PC O-35:7

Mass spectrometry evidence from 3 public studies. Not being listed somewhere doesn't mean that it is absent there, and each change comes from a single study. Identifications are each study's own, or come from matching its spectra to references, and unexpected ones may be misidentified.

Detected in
- HT-29 spheroids (Homo sapiens) [1 study]
- ear skin (Mus musculus) [1 study]
- mPDAC1 cells (Mus musculus) [1 study]
- pancreatic cancer cells (Mus musculus) [1 study]